# Pentraxin (ptx) in Xenopus tropicalis

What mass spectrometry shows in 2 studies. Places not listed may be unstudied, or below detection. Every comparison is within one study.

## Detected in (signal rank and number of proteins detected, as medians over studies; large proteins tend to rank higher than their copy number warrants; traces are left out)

* toe tip with claw: #22 of 2100 (1 study)
* back skin: #28 of 2100 (1 study)
* toe tip: #37 of 2300 (1 study)
* embryo: #630 of 1900 (1 study)

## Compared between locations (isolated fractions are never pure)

* clawless outer toe tips vs back skin [Xenopus tropicalis]: 2x lower (n=3)